== Meikin (Meiosis-specific kinetochore protein) in Mus musculus [Q5F2C3] ==

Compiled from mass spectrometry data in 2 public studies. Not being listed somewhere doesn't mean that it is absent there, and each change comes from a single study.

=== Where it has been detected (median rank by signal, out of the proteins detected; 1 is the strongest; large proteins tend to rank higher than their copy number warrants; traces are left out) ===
- round spermatids; #2400 of 7000 (1 study)
- testis; #4700 of 8400 (1 study)

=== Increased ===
- early pachytene vs zygotene spermatocytes [sorted male germ cells from mouse testis]: 4.2-fold (n=3)

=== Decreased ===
- round spermatids vs late diplotene spermatocytes [sorted male germ cells from mouse testis]: 1.9-fold (n=3)